**Serine/threonine-protein phosphatase 2A activator (PTPA), Cavia porcellus**

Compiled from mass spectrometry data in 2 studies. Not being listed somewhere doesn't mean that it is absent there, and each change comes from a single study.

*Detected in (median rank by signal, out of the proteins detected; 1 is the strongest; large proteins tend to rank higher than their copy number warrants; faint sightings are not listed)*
cochlea  #410 of 1300 (1 study)
choroid  #1300 of 6700 (1 study)
retina  #1300 of 6600 (1 study)
sclera  #1900 of 6100 (1 study)